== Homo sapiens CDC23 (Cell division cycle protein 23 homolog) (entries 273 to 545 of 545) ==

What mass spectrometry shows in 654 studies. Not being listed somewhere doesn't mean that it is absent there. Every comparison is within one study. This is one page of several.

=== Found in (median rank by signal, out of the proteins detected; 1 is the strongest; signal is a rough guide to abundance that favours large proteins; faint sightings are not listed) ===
  iPSC-derived astrocytes (Homo sapiens with JC polyomavirus); no. 3500 of 7600 (1 study)
  NT2-D1 cells; no. 2800 of 4800 (1 study)
  anterior lens capsule; no. 2900 of 5500 (1 study)
  HPAF-II cells; no. 2800 of 4900 (1 study)
  HUVEC; no. 3200 of 6500 (5 studies, 2900 to 3600)
  SNU-387 cells; no. 3200 of 6300 (2 studies, 3000 to 3300)
  LP-1 cells; no. 3600 of 8100 (1 study)
  OVCAR-8 cells; no. 3200 of 6300 (2 studies, 2600 to 3800)
  HFFF-TERT fibroblasts (Homo sapiens with human cytomegalovirus); no. 3100 of 5800 (1 study)
  SK-MEL-2 cells; no. 3300 of 6600 (1 study)
  LPS141 cells; no. 3300 of 6600 (1 study)
  HL-60 cells; no. 3100 of 5700 (3 studies, 2400 to 3200)
  MKL-1 cells (Homo sapiens with Merkel cell polyomavirus); no. 2500 of 3900 (1 study)
  Ewing sarcoma cells; no. 3500 of 7300 (1 study)
  endothelial colony forming cells; no. 3700 of 8300 (1 study)
  HCT-15 cells; no. 3000 of 5400 (1 study)
  HCT116 cells; no. 3300 of 6700 (16 studies, middle half 1900 to 4100)
  LS174T cells; no. 3200 of 6000 (1 study)
  iPSC-derived midbrain progenitor cells; no. 3300 of 6700 (1 study)
  coronary artery smooth muscle cells; no. 2600 of 4000 (1 study)
  OVCAR-3 cells; no. 3800 of 8700 (2 studies, 3700 to 4000)
  mobilized peripheral blood CD34+ cells; no. 3700 of 8300 (1 study)
  prefrontal cortex; no. 3800 of 8500 (1 study)
  aortic endothelial cells; no. 3800 of 8600 (1 study)
  PEO1 cells; no. 3300 of 6300 (1 study)
  CaOV3 cells; no. 2900 of 5000 (1 study)
  OE33 cells; no. 2800 of 4600 (2 studies, 2200 to 3400)
  SKM-1 cells; no. 3200 of 6000 (1 study)
  sperm; no. 3400 of 6800 (2 studies, 2400 to 4400)
  CD8+ CAR-T cells; no. 3300 of 6400 (1 study)
  pancreatic stroma; no. 3000 of 5300 (1 study)
  skin; no. 2800 of 4700 (1 study)
  RC-K8 cells; no. 3700 of 7800 (1 study)
  PL-21 cells; no. 3200 of 5700 (1 study)
  colon cancer cells; no. 3300 of 6100 (1 study)
  H9 embryonic stem cells; no. 2800 of 4600 (1 study)
  U-87 MG cells; no. 3600 of 7400 (3 studies, 1300 to 4600)
  IMR-90 cells; no. 3600 of 7500 (1 study)
  KBM-7 cells; no. 3600 of 7500 (1 study)
  KG-1a cells; no. 3300 of 6000 (1 study)
  lung; no. 4200 of 9800 (2 studies, 4100 to 4200)
  lung microvascular endothelial cells; no. 2900 of 4600 (1 study)
  KG-1 cells; no. 3300 of 6000 (1 study)
  iPSC-derived astrocytes; no. 3500 of 6900 (3 studies, 2800 to 3800)
  midbrain organoids; no. 3400 of 6300 (1 study)
  Ishikawa cells; no. 3500 of 6800 (1 study)
  organotypic epidermis; no. 3500 of 6700 (1 study)
  blood platelets; no. 2700 of 4100 (1 study)
  right atrium; no. 3100 of 5300 (1 study)
  head and neck squamous cell carcinoma tumor; no. 4100 of 9200 (1 study)
  OCI-AML2 cells; no. 3300 of 6100 (1 study)
  SK-N-BE(2) cells (Homo sapiens with Human alphaherpesvirus 3); no. 3200 of 5600 (1 study)
  medulloblastoma; no. 3800 of 7700 (2 studies, 3300 to 4200)
  hCMEC/D3 cells; no. 3200 of 5500 (2 studies, 2100 to 4300)
  brain endothelial cells; no. 4000 of 8500 (1 study)
  1BR3-hTERT cells; no. 3700 of 7400 (1 study)
  breast tumor; no. 3200 of 5700 (2 studies, 3200 to 3300)
  vertebra; no. 3300 of 5700 (1 study)
  pancreatic tumor; no. 3900 of 8200 (2 studies, 3600 to 4300)
  KM12SM cells; no. 3500 of 6700 (1 study)
  ovarian tumor; no. 3700 of 7300 (3 studies, 3700 to 3800)
  HFF-1 cells (Homo sapiens with Human betaherpesvirus 5); no. 3100 of 5100 (1 study)
  kidney endothelial cells; no. 4000 of 8500 (1 study)
  esophagus; no. 3300 of 5900 (2 studies, 2800 to 3900)
  lung endothelial cells; no. 4000 of 8500 (1 study)
  Capan-2 cells; no. 3000 of 4900 (1 study)
  hepatic stellate cells; no. 3500 of 6400 (1 study)
  dermal fibroblasts; no. 3400 of 6100 (4 studies, 3200 to 4100)
  left atrium; no. 3200 of 5300 (1 study)
  enteroids; no. 3500 of 6300 (1 study)
  gastric cancer cell lines; no. 3800 of 7500 (1 study)
  ME-1 cells; no. 3300 of 5800 (1 study)
  memory T cells; no. 3300 of 5500 (1 study)
  temporal artery; no. 2800 of 4200 (1 study)
  HepAD38 cells; no. 2900 of 4400 (1 study)
  H441 cells; no. 3900 of 7700 (2 studies, 3200 to 4500)
  thoracic aorta; no. 3600 of 6800 (1 study)
  HMC3 cells; no. 4000 of 8100 (2 studies, 2600 to 5300)
  pericytes (Homo sapiens with Human immunodeficiency virus 1 with Severe acute respiratory syndrome coronavirus 2); no. 3600 of 6500 (1 study)
  NCI-H292 cells; no. 3400 of 6000 (1 study)
  synovial membrane; no. 3700 of 7000 (1 study)
  pericytes (Homo sapiens with Severe acute respiratory syndrome coronavirus 2); no. 3600 of 6500 (1 study)
  SK-N-SH cells (Homo sapiens with Severe acute respiratory syndrome coronavirus 2); no. 3000 of 4600 (1 study)
  JJN-3 cells; no. 4100 of 8400 (1 study)
  Hs 578T cells; no. 3300 of 5500 (1 study)
  liver endothelial cells; no. 4100 of 8400 (1 study)
  22Rv1 cells; no. 3500 of 6000 (5 studies, 2400 to 3700)
  breast; no. 3800 of 7300 (1 study)
  MUTZ-3 cells; no. 2900 of 4200 (1 study)
  telencephalic organoids; no. 3500 of 5900 (1 study)
  naive T cells; no. 3300 of 5400 (1 study)
  HEK293T cells (Homo sapiens with Severe acute respiratory syndrome coronavirus 2); no. 3300 of 5200 (1 study)
  leukemic stem/progenitor cells; no. 4000 of 7800 (1 study)
  OCI-AML5 cells; no. 3500 of 5900 (1 study)
  retinal pigment epithelium; no. 3800 of 7100 (1 study)
  iPSC-derived myoblasts; no. 3500 of 5700 (1 study)
  T-ALL cells; no. 3900 of 7500 (1 study)
  acute myeloid leukemia cells; no. 3000 of 4300 (1 study)
  umbilical vein endothelial cells; no. 3500 of 5900 (3 studies, 1400 to 3600)
  MelJuSo cells; no. 3700 of 6700 (1 study)
  OPM-2 cells; no. 4100 of 8100 (1 study)
  blood outgrowth endothelial cells; no. 4200 of 8300 (1 study)
  cancer-associated fibroblasts; no. 3800 of 6700 (2 studies, 3600 to 4000)
  NCI-H2030 cells; no. 3500 of 5600 (2 studies)
  cerebral organoids; no. 3800 of 6800 (5 studies, 2500 to 4400)
  MFM223 and MDA-MB-231 cells; no. 3900 of 6900 (1 study)
  A549-ACE2 cells (Homo sapiens with Severe acute respiratory syndrome-related coronavirus); no. 3500 of 5700 (1 study)
  valve interstitial cells; no. 4100 of 7600 (1 study)
  microglia; no. 4000 of 7200 (1 study)
  choroid plexus organoids; no. 3800 of 6300 (1 study)
  OV231 cells; no. 4000 of 7200 (1 study)
  peripheral blood AML blasts; no. 3500 of 5500 (1 study)
  exocrine pancreas; no. 3900 of 6700 (1 study)
  peripheral blood leukemia cells; no. 3600 of 5600 (3 studies, 3500 to 3800)
  skin tumor; no. 3900 of 6500 (1 study)
  perirhinal cortex; no. 3400 of 4900 (1 study)
  white matter; no. 4000 of 6900 (1 study)
  liver spheroids; no. 3700 of 5900 (1 study)
  KM12C cells; no. 4000 of 6800 (1 study)
  NCI-H929 cells; no. 4500 of 8500 (1 study)
  double-positive cells; no. 3700 of 5800 (1 study)
  skin organoid epidermis; no. 4100 of 7100 (1 study)
  left ventricle; no. 3800 of 6100 (2 studies, 3400 to 4300)
  pelvis bone marrow; no. 3600 of 5500 (1 study)
  pancreatic islets; no. 4100 of 6900 (1 study)
  peripheral blood mononuclear cells; no. 3800 of 5900 (3 studies, 2400 to 3900)
  bone marrow mesenchymal stromal cells; no. 3800 of 5800 (1 study)
  HaCaT cells (Homo sapiens with Human alphaherpesvirus 1); no. 3800 of 5800 (1 study)
  cardiac organoids; no. 4000 of 6600 (1 study)
  iPSC-derived midbrain dopaminergic neurons; no. 4100 of 6800 (2 studies, 3800 to 4400)
  kidney tubulointerstitium; no. 4100 of 6800 (1 study)
  LGG275 astrocytoma cells; no. 3600 of 5300 (1 study)
  liver; no. 3600 of 5300 (3 studies, 3000 to 4300)
  liver metastasis; no. 4200 of 7000 (1 study)
  neurons; no. 3800 of 5800 (1 study)
  HUVEC-CS cells; no. 3900 of 5900 (1 study)
  prostate cancer cells; no. 4700 of 8400 (2 studies, 4600 to 4800)
  astrocytes; no. 3800 of 5600 (1 study)
  luminal progenitor cells; no. 3900 of 5800 (1 study)
  pancreas; no. 4100 of 6400 (1 study)
  SET-2 cells; no. 3900 of 5900 (1 study)
  articular chondrocytes; no. 4400 of 7200 (1 study)
  BJ-5ta cells; no. 4200 of 6400 (1 study)
  fibroblasts (Homo sapiens with Murine respirovirus); no. 4500 of 7300 (1 study)
  colon organoids; no. 4500 of 7500 (1 study)
  patient-derived tumoroids; no. 4300 of 6600 (1 study)
  proximal tubular epithelial cells; no. 4200 of 6400 (1 study)
  synovial fibroblasts; no. 4100 of 6000 (1 study)
  intestinal organoid monolayers (Homo sapiens with microbial community); no. 4300 of 6300 (1 study)
  jejunal enteroids; no. 4400 of 6700 (1 study)
  tumor; no. 4300 of 6200 (1 study)
  pancreatic neuroendocrine neoplasm; no. 4500 of 7000 (1 study)
  transplanted colon organoids; no. 4500 of 6700 (1 study)
  hippocampal graft (Homo sapiens with Mus musculus); no. 4900 of 7600 (1 study)
  EBC-1 cells; no. 4900 of 7100 (1 study)

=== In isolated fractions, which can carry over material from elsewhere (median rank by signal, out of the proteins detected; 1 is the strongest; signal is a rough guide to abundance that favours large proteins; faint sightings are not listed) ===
  H1299 cells, nuclear inclusions; no. 370 of 3300 (1 study)
  HEK293 cells, chromatin; no. 570 of 4500 (1 study)
  HCT116 cells, nucleus; no. 1000 of 4700 (1 study)
  KBM-7 cells, chromatin; no. 920 of 3200 (1 study)
  K562 cells, NP-40-soluble fraction; no. 1300 of 5400 (1 study)
  HEK293 cells, Sarkosyl-soluble fraction; no. 1000 of 3300 (1 study)
  fibroblasts, nucleus; no. 1600 of 6600 (1 study)
  fibroblasts, nucleus (Homo sapiens with Murine respirovirus); no. 1700 of 6600 (1 study)

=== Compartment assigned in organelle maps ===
  nucleus; U2OS cells, NCI-H727 cells, HEK293 cells

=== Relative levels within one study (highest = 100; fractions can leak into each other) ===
  RKO cells 100, induced pluripotent stem cells 95, HT-29 cells 55
  ML-2 cells 100, MM6 cells 94, THP-1 cells 94, UT-7 cells 92, down to SET-2 cells 38
  HPAC cells 100, MIA PaCa-2 cells 23, Panc 10.05 cells 22, SW1990 cells 21, down to PANC-1 cells 12
  GIN8 cells 100, GIN31 cells 68, GIN28 cells 51, astrocytes 37
  OVSAHO cells 100, A2780 cells 97, JHOC-5 cells 91, ES-2 cells 86, down to CaOV3 cells 45
  fractions of neural stem cells: nucleus 100, whole 38, cytosol 29
  fractions of MDA-MB-231 cells: small extracellular vesicles 100, blebbisomes 67, motile vesicles 40, large extracellular vesicles 38

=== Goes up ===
  primary B cells isolated from human peripheral blood and cultured; EBV infection (4 days) vs uninfected: 1.4× (n=3)
  primary B cells isolated from human peripheral blood and cultured; EBV infection (7 days) vs uninfected: 1.3× (n=3)
  primary B cells isolated from human peripheral blood and cultured; EBV infection (14 days) vs uninfected: 1.3× (n=3)
  primary B cells isolated from human peripheral blood and cultured; EBV infection (28 days) vs uninfected: 1.4× (n=3)
  FACS-sorted erythroid cells from in vitro differentiation of human CD34+ hematopoietic stem and progenitor cells; late basophilic stage vs proerythroblast/early basophilic stage: 1.6× (n=4)
  FACS-sorted erythroid cells from in vitro differentiation of human CD34+ hematopoietic stem and progenitor cells; polychromatophilic stage vs late basophilic stage: 1.8× (n=4)
  FACS-sorted erythroid cells from in vitro differentiation of human CD34+ hematopoietic stem and progenitor cells; orthochromatic stage vs polychromatophilic stage: 3.4× (n=4)
  urea-soluble insoluble fraction of human HEK293 cells transfected with huntingtin exon 1 constructs; Httex1 72Q-GFP vs GFP alone: 2.2× (n=3)
  mitochondria isolated from human HEK293 cells; MG132 vs untreated, in wild type: 2.1× (n=3)
  human HEK293T cells; MG132 vs DMSO in complete medium: 3× (n=4)
  human HEK293T cells; MG132 vs DMSO in cysteine-free medium: 3.7× (n=4)
  human HEK293T cells; MLN4924 vs DMSO in cysteine-free medium: 2.2× (n=4)
  human induced pluripotent stem cells 201B7 vs human dermal fibroblasts HDF1388 in culture; iPSC 201B7 vs parental dermal fibroblasts: 2.7× (n=3)
  human K562 chronic myeloid leukemia cells and their imatinib-resistant derivative ImR; imatinib-resistant ImR vs parental K562, both drug-free: 2.5× (n=4)
  liver tissue from patients with hepatocellular carcinoma; hepatocellular carcinoma tumor vs adjacent non-tumor tissue: 2.3× (n=124)
  primary human myotubes differentiated in culture from skeletal muscle myoblasts in serum-free medium; IGF1 supplementation vs none, day 3 of differentiation: 2.1× (n=4)
  primary human myotubes differentiated in culture from skeletal muscle myoblasts in serum-free medium; IGF1 supplementation vs none, day 5 of differentiation: 1.9× (n=4)
  in vitro stimulated primary human T cells; chronic vs acute stimulation at day 8: 29× (n=3)
  human THP-1 cells; Semliki Forest virus infection vs mock: 1.7× (n=4)

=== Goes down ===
  human 22Rv1 prostate cancer cells vs human RWPE-1 benign prostate epithelial cells; 22Rv1 prostate cancer cells vs benign RWPE-1 cells, both in MEM: 1.6× (n=3)
  chromatin fraction of human BLaER1 cells; 24 h after induction vs uninduced, both DMSO vehicle: 1.6× (n=3)
  human cerebral organoids derived from stem cells; day 25 vs day 0 of differentiation: 1.5× (n=4)
  human cerebral organoids derived from stem cells; day 43 vs day 0 of differentiation: 1.6× (n=4)
  human cerebral organoids derived from stem cells; day 70 vs day 0 of differentiation: 1.8× (n=4)
  human cerebral organoids derived from stem cells; day 120 vs day 0 of differentiation: 1.9× (n=4)
  human CHLA-25 Ewing sarcoma cells with doxycycline-inducible EWSR1-ERG shRNA; doxycycline-induced EWSR1-ERG knockdown vs untreated: 2.1× (n=3)
  10-week cortical organoids differentiated from human induced pluripotent stem cells vs human induced pluripotent stem cells (UCLiOO017-A-1 line); cortical organoids (IDMA medium) vs undifferentiated iPSCs: 3.8× (n=3)
  10-week cortical organoids differentiated from human induced pluripotent stem cells vs human induced pluripotent stem cells (UCLiOO017-A-1 line); cortical organoids (BrainPhys medium) vs undifferentiated iPSCs: 3× (n=3)
  human hTERT RPE-1 retinal pigment epithelial cells; ionizing radiation-induced senescence vs proliferating cells: 1.6× (n=4)
  human imBMEP-A immortalized bone marrow erythroid progenitor cells; day 7 vs day 0 of differentiation: 2.8× (n=8)
  human hiPSC-derived Ngn2-induced neurons vs human hiPSCs; Ngn2-induced neurons (18 days) vs hiPSCs: 1.9× (n=2)
  H9 human embryonic stem cells differentiating into induced neurons by NGN2 induction; day 10 vs day 0 of neuronal differentiation: 1.3× (n=2)
  human KOLF2.1J iPSCs differentiated into neurons in culture; day 21 of neuronal differentiation vs undifferentiated iPSCs: 1.5× (n=5)
  human KOLF2.1J iPSCs differentiated into neurons in culture; day 28 of neuronal differentiation vs undifferentiated iPSCs: 2.3× (n=5)
  human Ff-I01 iPSCs differentiated into hepatocyte-like cells in 2D culture; day 7 of differentiation vs day 0 iPSCs: 1.6× (n=3)
  human Ff-I01 iPSCs differentiated into hepatocyte-like cells in 2D culture; day 9 of differentiation vs day 0 iPSCs: 1.6× (n=3)
  human Ff-I01 iPSCs differentiated into hepatocyte-like cells in 2D culture; day 11 of differentiation vs day 0 iPSCs: 1.7× (n=3)
  human Ff-I01 iPSCs differentiated into hepatocyte-like cells in 2D culture; day 13 of differentiation vs day 0 iPSCs: 1.8× (n=3); this study has 2 more such comparisons
  human jejunal enteroids derived from adult stem cells; apical-out suspension culture vs Matrigel culture, both in differentiation medium for 6 days: 2.2× (n=4)
  human ReNcell neural stem cells differentiated into neurons; day 18 vs day 0 of neuronal induction, 2D culture: 1.4× (n=2)
  human SH-SY5Y neuroblastoma cells; retinoic acid (7 days) vs vehicle: quantified only in vehicle 7 d (n=3)
  human U251 glioblastoma cells under continuous temozolomide treatment; temozolomide for 6 days vs untreated: 1.9× (n=5)
  tissue-engineered human veins; reconditioning with whole blood vs decellularized: 1.3× (n=15)

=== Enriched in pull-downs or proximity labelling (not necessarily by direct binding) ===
  anti-FLAG pull-downs from human 293FT cells; FLAG-SPSB1 pull-down vs empty vector pull-down: quantified only in SPSB1 bait (n=4)
  anti-HA pull-downs from human A375 melanoma cells; HA-EDEM2 pull-down vs empty vector pull-down: 5.8× (n=3)
  tandem affinity pull-downs from nuclear extracts of human Flp-In T-REx 293 cells; STREP-HA-DUX4 pull-down vs parental cell control pull-down: quantified only in DUX4 bait (n=2)
  biotinylated DNA pull-downs from nuclear extracts of human glioblastoma stem cells; IQGAP3 promoter region 1 DNA pull-down vs control pull-down: quantified only in promoter region 1 (n=2)
  biotinylated DNA pull-downs from nuclear extracts of human glioblastoma stem cells; IQGAP3 promoter region 2 DNA pull-down vs control pull-down: quantified only in promoter region 2 (n=2)
  anti-IGF2BP3 or control IgG immunoprecipitates from human HCT116 cells; anti-IGF2BP3 pull-down vs control IgG, DMSO vehicle: 19× (n=3)
  anti-IGF2BP3 or control IgG immunoprecipitates from human HCT116 cells; anti-IGF2BP3 pull-down vs control IgG, tunicamycin: 19× (n=3)
  anti-IGF2BP3 or control IgG immunoprecipitates from human HCT116 cells; anti-IGF2BP3 pull-down with RNase wash vs control IgG, DMSO vehicle: 35× (n=3)
  GFP-Trap pull-downs from nuclear-enriched extracts of human HEK293 Flp-In T-REx cells; eGFP-FAN1 pull-down vs parental cells without GFP-FAN1: quantified only in eGFP-FAN1 bait (n=4)
  streptavidin pull-downs of biotinylated proteins from human HEK293 Flp-In cells expressing TurboID-RNF10 vs streptavidin pull-downs of biotinylated proteins from human HEK293 Flp-In cells expressing TurboID-eGFP; TurboID-RNF10 (24 h) pull-down vs TurboID-eGFP (6 h induction) pull-down: 2.2× (n=3)
  streptavidin pull-downs from human HEK293T cells transiently expressing BirA* fusion proteins; BirA*-LSD1 pull-down vs BirA*-NLS: quantified only in LSD1 bait (n=3)
  Strep-Tactin pull-downs from human HEK293T cell lysate; H1.2 pull-down vs empty beads: 40× (n=3)
  Strep-tag pull-downs from human HEK293T cell lysate with recombinant H1.2 bait vs Strep-tag pull-downs from human HEK293T cell lysate with no bait protein; H1.2 pull-down vs beads only: 76× (n=3)
  streptavidin pull-downs from human HEK293T (Flp-In T-REx 293) cells with tetracycline-induced expression of the biotin ligase BirA*, grown with biotin; PSMC2-BirA* pull-down vs BirA* alone: 4.6× (n=4)
  BioID streptavidin pull-downs from human HEK293T cells; TRMT112-BirA* pull-down vs BirA* alone: 3.7× (n=5)
  BioID streptavidin pull-downs from human HEK293T cells; TRMT112-BirA* pull-down vs eGFP-BirA*: 3.3× (n=5)
  streptavidin-bead pull-downs from human HEK293T cell lysate; nucleosome pull-down vs empty beads: quantified only in nucleosome (n=3)
  streptavidin-bead pull-downs from human HEK293T cell lysate; chromatosome (unmodified H1.2) pull-down vs empty beads: quantified only in chromatosome unmodified (n=3)
  streptavidin pull-downs of APEX2-labelled proteins from doxycycline-induced human HEK293T cells expressing APEX2 fusion constructs; wild-type TTP-APEX2 pull-down vs GFP-APEX2 control: 2.8× (n=3)
  neutravidin pull-downs of biotinylated proteins from human NB4 cells expressing BirA ligase; C/EBPα p42-BirA vs BirA alone: 3.2× (n=8)
  streptavidin pull-downs from human NB4 promyelocytic leukemia cells differentiated with ATRA for 7 days; BirA-KINDLIN3 vs wild type, both with biotin: quantified only in BirA-KINDLIN3 + biotin (n=3)
  anti-GFP nanobody pull-downs from nuclear extracts of human U2OS cells; YFP-PML pull-down vs wild-type control pull-down, both treated with 1 uM arsenic for 2 h: quantified only in YFP-PML arsenic (n=4)
  streptavidin pull-downs from human U2OS Flp-In T-REx cells expressing TurboID fusions, induced with tetracycline for 24 h; TurboID-TAp53β pull-down vs TurboID alone: quantified only in TAp53β (n=3)
  streptavidin pull-downs from human U2OS Flp-In T-REx cells expressing TurboID fusions, induced with tetracycline for 24 h; TurboID-Δ133p53β pull-down vs TurboID alone: quantified only in Δ133p53β (n=3)
  streptavidin pull-downs from human U2OS Flp-In T-REx cells expressing TurboID fusions, induced with tetracycline for 24 h; TurboID-Δ40p53α pull-down vs TurboID alone: quantified only in Δ40p53α (n=3)
  anti-RPA70 immunoprecipitates from FACS-sorted G1-phase human U-2 OS FUCCI cells vs anti-IgG control immunoprecipitates from FACS-sorted G1-phase human U-2 OS FUCCI cells; RPA70 pull-down vs IgG control: quantified only in RPA70 IP (n=4)

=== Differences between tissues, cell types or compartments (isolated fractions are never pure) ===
  Homo sapiens cultured cells; nucleus vs cytoplasm in mock-infected cells: 2.5× higher (n=4)
  Homo sapiens; foreskin fibroblasts vs H9 embryonic stem cells: 1.3× lower (n=3)
  Homo sapiens foreskin fibroblasts; nuclear vs cytoplasmic fraction, mock-infected: 4.9× higher (n=3)
  Homo sapiens; HT-29 cells vs iPSCs: 1.7× lower (n=3)
  Homo sapiens; liver sinusoidal endothelial cells vs hepatocytes: 4.1× higher (n=3)
  extracellular vesicles from human MDA-MB-231 breast cancer cells; MoVes vs small EVs: 2.4× lower (n=3)
  human neural stem cells; nucleus vs whole cell input: 2.4× higher (n=4)
  human neural stem cells; nucleus vs cytosol: 3× higher (n=4)
  Homo sapiens; hSYN1::dTomato+ neurons vs SOX2::EGFP+ progenitors at day 40: 1.4× lower (n=3)

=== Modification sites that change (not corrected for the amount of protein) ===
  S576 phosphorylation (Q9UJX2): human HepG2 cells; 10% serum (10 min) vs untreated: 42× higher (n=4)
  S588 phosphorylation (Q9UJX2): human cardiac myocytes (HCM) in culture; 10% serum (10 min) vs untreated: 1.8× lower (n=4)
  S588 phosphorylation (Q9UJX2): human Jurkat T cells; activation for 6 h vs unstimulated: 1.9× lower (n=3)
  S588 phosphorylation (Q9UJX2): human Jurkat T cells; activation for 18 h vs unstimulated: 1.9× lower (n=3)
  S588 phosphorylation (Q9UJX2): human retinal pigment epithelial cells; okadaic acid vs untreated: 1.9× higher (n=3)
  S588 phosphorylation (Q9UJX2): human RPE1 epithelial cells; DYRK1B-SFB overexpression (doxycycline, 36 h) vs DYRK1B control line: 2.2× higher (n=2)
  S588 phosphorylation (Q9UJX2): human RPE-1 retinal pigment epithelial cells; DYRK1A(WT)-SFB overexpression vs parental: 1.9× higher (n=4)
  S588 phosphorylation (Q9UJX2): human RPE-1 retinal pigment epithelial cells; kinase-dead DYRK1A(K188R)-SFB vs wild-type DYRK1A-SFB overexpression: 2.4× lower (n=4)
  S588 phosphorylation (Q9UJX2): human T24 bladder cancer cells; hypoxia and glucose deprivation vs normoxia and glucose-replete: 2.1× higher (n=3)
  S588 and/or T596 phosphorylation (Q9UJX2): human 59M ovarian cancer cells; CT45 siRNA vs control siRNA, untreated: 2× higher (n=4)
  S593 phosphorylation (Q9UJX2): human 59M ovarian cancer cells; CT45 siRNA vs control siRNA, untreated: 2.2× higher (n=4)
  T542 phosphorylation (Q9UJX2): human BL-2 Burkitt lymphoma cells; 30 min anti-IgM stimulation vs unstimulated, both with DMSO solvent: 1.4× lower (n=2)
  T562 phosphorylation (Q9UJX2): human A549 cells; HBSS starvation (1 h) vs fed DMEM: 2.1× higher (n=6)
  T562 phosphorylation (Q9UJX2): human cardiac myocytes (HCM) in culture; 10% serum (10 min) vs untreated: 2.1× higher (n=4)
  T562 phosphorylation (Q9UJX2): human HCT116 cells; Salmonella infection (30 min) vs uninfected: 4.7× higher (n=3)
  T562 phosphorylation (Q9UJX2): human HCT116 cells; Salmonella infection (2 h) vs uninfected: 3.3× higher (n=3)
  T562 phosphorylation (Q9UJX2): human PANC-1 pancreatic carcinoma cells; vvDD-IL2 vaccinia virus infection vs mock: 1.4× higher (n=4)
  T582 phosphorylation (Q9UJX2): human HaCaT cells; 10% serum (10 min) vs untreated: 20× lower (n=4)
  T582 phosphorylation (Q9UJX2): human HCT116 cells; Salmonella infection (30 min) vs uninfected: 2.1× lower (n=3)
  T596 phosphorylation (Q9UJX2): washed blood platelets from healthy adult volunteers; CRP-XL (10 µg/ml, 5 min) vs resting: 1.8× higher (n=5)
  T596 phosphorylation (Q9UJX2): human MIA PaCa-2 pancreatic cancer cells; MRTX1257 (24 h) vs DMSO: 1.5× lower (n=4)
  T596 phosphorylation (Q9UJX2): human RPE1 epithelial cells; DYRK1B-SFB overexpression (doxycycline, 36 h) vs DYRK1B control line: 1.5× lower (n=2)
  T596 phosphorylation (Q9UJX2): human RPE-1 retinal pigment epithelial cells; DYRK1A(WT)-SFB overexpression vs parental: 1.3× lower (n=4)
  T596 phosphorylation (Q9UJX2): human RPE-1 retinal pigment epithelial cells; kinase-dead DYRK1A(K188R)-SFB vs wild-type DYRK1A-SFB overexpression: 1.3× higher (n=4)